== RPS28 – Small ribosomal subunit protein eS28, Macaca fascicularis ==

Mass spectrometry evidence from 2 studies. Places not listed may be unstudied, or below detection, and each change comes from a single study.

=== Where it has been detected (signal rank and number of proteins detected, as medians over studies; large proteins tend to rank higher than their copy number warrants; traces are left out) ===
- spinal cord: rank 1800 of 5200 (1 study)
- cerebral cortex: rank 1900 of 5300 (1 study)

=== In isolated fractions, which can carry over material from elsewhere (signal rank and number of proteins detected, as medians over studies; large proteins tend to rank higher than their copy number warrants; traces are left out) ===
- cerebral cortex, synaptosomes: rank 700 of 7900 (1 study)